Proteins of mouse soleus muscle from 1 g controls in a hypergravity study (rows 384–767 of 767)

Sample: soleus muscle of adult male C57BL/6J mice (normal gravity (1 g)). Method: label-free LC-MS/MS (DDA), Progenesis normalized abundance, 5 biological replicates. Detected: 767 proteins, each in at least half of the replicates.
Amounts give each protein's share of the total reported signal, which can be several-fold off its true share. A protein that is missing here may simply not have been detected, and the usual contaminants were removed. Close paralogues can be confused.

rank	symbol	share (ppm)
384	Dnpep	51
385	Ran	51
386	Gstk1	50
387	Mapk12/Mylk	50
388	Chchd2	49
389	Pcbp1	48
390	Tmod4	48
391	Dhrs11	47
392	Myoz3	47
393	Smtnl1	47
394	Serpinh1	47
395	Usp14	46
396	Calr	46
397	Cand2	45
398	Lama2	45
399	Dpt	45
400	Ube2v1	44
401	Psma5	44
402	Vapb	43
403	Uchl3	43
404	Oat	43
405	Gart	43
406	Trap1	42
407	Ampd1	42
408	Psma3	41
409	Atic	41
410	Mug1	41
411	Nit2	41
412	Nid1	40
413	Micos13	40
414	Cilp2	40
415	Txnrd1	40
416	Prkaca	39
417	Ehd2	39
418	Hagh	38
419	Ywhah	38
420	Dpp3	38
421	Serpina1d	37
422	Jph2	37
423	Nsfl1c	37
424	Txnl1	37
425	Msn	36
426	Actb	36
427	Eef1a1	36
428	Fkbp1a	36
429	Asrgl1	35
430	Eci2	35
431	Hdhd2	35
432	Serpinf1	35
433	Aars1	34
434	Rps19	33
435	Serpina1b	33
436	Dusp3	33
437	Lypla1	33
438	Txn	33
439	Lonp1	33
440	Hsp90b1	33
441	Gstz1	33
442	Psma2	33
443	Atp5mj	33
444	Ppp1r12b	32
445	Gsr	32
446	H1-2	32
447	Blvrb	32
448	Rpl12	32
449	Tkt	32
450	Thop1	32
451	Ppa1	32
452	Psmc3	32
453	Dstn	32
454	Klhl40	31
455	Mavs	31
456	St13	31
457	Acss1	31
458	Synm	31
459	Cavin4	31
460	Cmbl	31
461	Plin4	30
462	Psmb4	30
463	Akr1a1/Akr1e2	30
464	Pacsin3	29
465	Pcmt1	29
466	Kng1	29
467	Aamdc	29
468	Fbp2	28
469	Hsdl2	28
470	Gars1	28
471	Actc1	28
472	Cdc42	28
473	Psmd13	28
474	Pdpr	28
475	Fth1	27
476	Anxa5	27
477	Cdh13	27
478	Hspb8	27
479	Rab11b	27
480	Acad8	27
481	Psma1	27
482	Rab18	27
483	Phb2	27
484	Cct2	26
485	Cryz	26
486	Apoo	26
487	Nap1l4	26
488	Psma7/Psma8	26
489	Mccc2	25
490	Eef1b	25
491	Dars1	25
492	Gsta4	25
493	Apeh	25
494	Timm13	24
495	Psmd2	24
496	Cops4	24
497	Tuba8	24
498	Coq3	24
499	Plpbp	24
500	Mpc2	23
501	Tmod1	23
502	Rpl22	23
503	Cct8	23
504	Ptma	23
505	Gdi1	23
506	Kyat3	23
507	Pdk4	23
508	Scp2	23
509	Hsp90aa1	22
510	Slmap	22
511	Vwa8	22
512	Psmd11	22
513	Hnrnpk	22
514	Hsd17b8	22
515	Pkia	22
516	Iars2	21
517	Timm8a1	21
518	Otub1	21
519	Eif4a2	21
520	Ipo5	21
521	Hsd17b10	21
522	Nme1	21
523	Suclg2	21
524	Dynlrb1	21
525	Mccc1	21
526	Eno2	21
527	Mapk14	21
528	Psmb3	21
529	Bphl	21
530	Mdp1	20
531	Psmc5	20
532	Pdlim7	20
533	Abhd11	20
534	Fahd1	20
535	Rps12	20
536	Actr3	20
537	Fis1	20
538	As3mt	20
539	Rpl30	19
540	Epdr1	19
541	Wars1	19
542	Ddb1	19
543	Anxa11/Anxa3	19
544	Psmb5	19
545	Tubb5	19
546	Samm50	19
547	Rab10	19
548	Postn	19
549	Acadsb	18
550	Dnajb4	18
551	Gc	18
552	Adipoq	18
553	Ddx39b	18
554	Hnrnpa2b1	18
555	Naxd	18
556	Uba3	18
557	Kpnb1	18
558	Camk2b/Camk2d	18
559	Pmpcb	17
560	Tln1	17
561	Obscn	17
562	Anxa4	17
563	Dnaja3	17
564	Vars1	17
565	Adh1	17
566	Lmod2	17
567	Rps7	17
568	Clip1	17
569	Cops3	16
570	Map4	16
571	Fabp5	16
572	Myl6	16
573	Mfap5	16
574	Ola1	16
575	Dhrs4	16
576	Col6a1	16
577	Aimp1	16
578	Banf1	16
579	Acad9	15
580	Sptbn1	15
581	Aldh5a1	15
582	Alad	15
583	Psma4	15
584	Ppp1r1a	15
585	Bckdha	15
586	Tsfm	15
587	Ppm1a	14
588	Csrp1	14
589	Glul	14
590	Ppp2cb	14
591	Xirp1	14
592	Lta4h	14
593	Ethe1	14
594	Cse1l	14
595	Pdcd5	14
596	Rps21	14
597	Sgcd	14
598	Mpz	14
599	Col15a1	14
600	Pc	14
601	Sar1b	13
602	Cenpv	13
603	Ehd4	13
604	Sars1	13
605	Ehd1	13
606	Gstm5	13
607	Lmnb1	13
608	Rtn4ip1	13
609	Txndc17	13
610	Suox	13
611	Atp6v1a	12
612	Tpp2	12
613	Ptgr2	12
614	Mustn1	12
615	Aco1	12
616	Hnrnph1	12
617	Dnaja4	12
618	H1-5	12
619	Actg1	12
620	Rars1	12
621	Mat2a	11
622	Aldh7a1	11
623	Psmd1	11
624	Rplp0	11
625	Psmc4	11
626	Gstm2	11
627	Mpst	11
628	Isca2	11
629	Acad10	11
630	Hmgcl	11
631	Rmdn1	10
632	Pin1	10
633	Calm1	10
634	Aimp2	10
635	Ppa2	10
636	Dnm1l	10
637	Myh7b	10
638	Comp	10
639	Impa2	10
640	Anxa1	10
641	Coro6	10
642	Psmd3	10
643	Letm1	10
644	Aldh1a1	9.9
645	Syncrip	9.9
646	Qars1	9.7
647	Tom1	9.7
648	Ndufs7	9.7
649	Hnrnpd	9.6
650	H1-0	9.5
651	Lamb2	9.4
652	Ctsb	9.4
653	Pdxk	9.3
654	Rps4x	9.3
655	Coq5	9.3
656	Psmc2	9.2
657	Endog	9.1
658	Mylk4	9.1
659	Cdc37	8.9
660	Strap	8.9
661	Mylk2	8.7
662	Hsph1	8.7
663	Prkar1a	8.6
664	Me3	8.5
665	Cndp2	8.3
666	Ppp2r2a	8.3
667	Rab5b/Rab5a	8.3
668	Ssbp1	8.3
669	Acaa1b	8.2
670	Hist2h2aa1	8.2
671	Cmpk1	8.1
672	Gmpr	8.1
673	Pdp1	8.1
674	Slc25a20	8
675	Pdia6	8
676	Ube2v2	8
677	Apip	7.9
678	Cct3	7.9
679	Rps18	7.8
680	Armt1	7.7
681	Rpl11	7.7
682	Tcp1	7.6
683	Serpinb1a	7.6
684	Acox1	7.5
685	Scrn2	7.5
686	Dbt	7.5
687	Ces1c	7.1
688	Pdcd6ip	7
689	Bcl2l13	7
690	Gnb1	7
691	Btf3l4	6.8
692	Crk	6.8
693	Coq7	6.7
694	C3	6.7
695	Itgb1	6.7
696	Stac3	6.6
697	Nit1	6.5
698	Pitrm1	6.4
699	Tuba1b	6.4
700	Rdx	6.4
701	Vapa	6.4
702	H1-3	6.2
703	Capza1	6.1
704	Coq6	6.1
705	Psmc1	5.9
706	Rac1	5.7
707	Blvra	5.7
708	Pbxip1	5.6
709	Apool	5.6
710	Mypn	5.3
711	Eif4a1	5.3
712	Tagln2	5.3
713	Psmd12	5
714	Myl4	4.9
715	Psmd7	4.8
716	Rab1b	4.7
717	Tmed10	4.5
718	Nt5c2	4.5
719	Slc25a5	4.4
720	Tst	4.3
721	Sptan1	4.3
722	Bzw2	4.2
723	Cdnf	4.2
724	Rab6a	4.1
725	Cast	4.1
726	Pepd	4
727	Plin3	3.9
728	Tpm4	3.9
729	Rap1b	3.8
730	Kars1	3.8
731	Mtfp1	3.8
732	Eif3b	3.7
733	Cct6a	3.6
734	Sec13	3.6
735	Myh9	3.2
736	Nid2	3.2
737	Myoc	3.1
738	Mvp	3.1
739	Fkbp4	3
740	Mpc1	3
741	Rps15a	2.9
742	Capns1	2.7
743	Sec22b	2.7
744	Rps3a	2.7
745	Cbr4	2.7
746	Ppid	2.6
747	Nrap	2.6
748	Cct5	2.5
749	Rab14	2.3
750	Timm10	2.3
751	Kif5c	2.3
752	Psmc6	2.3
753	Unc45b	2.2
754	Txnrd2	2.1
755	Hspa2	2
756	Wfs1	1.9
757	Cct7	1.9
758	Nars1	1.8
759	Actn4	1.6
760	Gpd1l	1.6
761	Sptb	1.4
762	Ilk	1.4
763	Flna	1.2
764	Anxa7	1.2
765	Actn1	0.85
766	Rab5c	0.52
767	Hnrnph2	0.46